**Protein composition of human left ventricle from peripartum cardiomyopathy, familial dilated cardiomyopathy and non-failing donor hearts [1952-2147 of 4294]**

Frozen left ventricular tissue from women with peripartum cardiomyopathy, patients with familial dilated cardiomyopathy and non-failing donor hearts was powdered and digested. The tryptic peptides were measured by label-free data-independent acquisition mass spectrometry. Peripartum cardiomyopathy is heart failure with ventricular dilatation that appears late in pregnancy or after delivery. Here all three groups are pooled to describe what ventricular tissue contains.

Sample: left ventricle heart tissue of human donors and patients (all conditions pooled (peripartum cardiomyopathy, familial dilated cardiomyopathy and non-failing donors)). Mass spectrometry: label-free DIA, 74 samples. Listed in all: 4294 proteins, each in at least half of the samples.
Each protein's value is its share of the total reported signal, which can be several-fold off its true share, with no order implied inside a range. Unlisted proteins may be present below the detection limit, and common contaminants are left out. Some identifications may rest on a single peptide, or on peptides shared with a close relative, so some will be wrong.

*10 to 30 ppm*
• AARS1
• ACOT11
• ACTR10
• ADCK1
• ADSL
• AKT1S1
• ANXA4
• AP2A2/AP2A1
• AP2B1
• APEX1
• ARF6
• ARPIN
• ARSA
• ASPH
• ATG3
• ATP1A4
• ATP6V1B1/ATP6V1B2
• BABAM1
• BIN1
• BOLA2
• BST1
• C11orf68
• C4BPA
• C8A
• CARS2
• CCS
• CHCHD6
• CIAPIN1
• CLINT1
• CLUH
• CNIH4
• CNPY2
• COPB1
• COPS3
• COPS7A
• CORO1B
• CORO6
• COTL1
• CPOX
• CRYL1
• CSNK1A1
• CTNND1
• CXADR
• CYB5R2
• CYFIP1
• DCTN6
• DHRS7
• DNAH11
• DNLZ
• DPP3
• ELAVL1
• ENDOG
• ERAP1
• ERLIN2
• EWSR1
• FERMT3
• FHL3
• FLOT2
• G3BP2
• GALK1
• GARS1
• GART
• GCLC
• GGT5
• GNA11
• GNAL/GNAS
• GNG11
• GNG2
• GON7
• GRB2
• GRN
• GSTZ1
• GUK1
• H1-5
• HABP2
• HINT3
• HLA-DRB1/HLA-DPB1
• HMGCL
• HMGCS2
• HNRNPA0
• HSCB
• IARS1
• IFFO1
• IGFALS
• IGHV1-3/IGHV1-69/IGHV1-46
• IGHV6-1
• IGKV1-6
• IGLV3-9/IGLV3-21
• IGLV7-46
• ITGA6
• ITPR1
• KPNA6
• LAMTOR1
• LAMTOR3
• LRP1
• MAIP1
• MAP2K3
• MAPK14
• MAPK3
• MARS1
• MAT2B
• ME1
• MEMO1
• METAP1
• METAP2
• MGP
• MIEN1
• MLEC
• MMP24OS
• MRPL37
• MRPL4
• MRPL40
• MRPL47
• MRPL50
• MRPS33
• MSRB3
• MYDGF
• NAE1
• NCF2
• NDRG3
• NDUFAF6
• NHERF2
• NMNAT3
• NPLOC4
• NT5C
• P4HA1
• PAICS
• PBXIP1
• PEF1
• PITPNB/PITPNA
• PKLR
• PLCG1
• PLCL1
• PODN
• POFUT1
• PON1
• POR
• PPCS
• PPFIBP1
• PPM1A
• PPM1B/PPM1A
• PPP1R1A
• PPP2R5C/PPP2R5D
• PPTC7
• PROS1
• PSMD8
• PTBP2
• PTGFRN
• PTGR1
• PTPRM
• RAB12
• RCN3
• RHOT2/RHOT1
• RPL28
• RPL35A
• RUVBL2
• S100B
• SAMHD1
• SCRN2
• SFXN3
• SH3KBP1
• SIAE
• SKOR2
• SNCA
• SNU13
• SNX1
• SNX9
• SORD
• SP100
• SRP9
• SSR4
• SUN1
• SWAP70
• TACC2
• TBCB
• THNSL1
• TIPRL
• TJP1
• TNS2/TNS3/TNS1
• TP53I3
• TRMT10C
• TSG101
• TSTD1
• TTC1
• TWSG1
• UBA3
• UBFD1
• UBL4A
• UROD
• VARS1
• VASP
• VPS28
• VWF
• XPO1
• ZNF207
• ZNF592/ZNF532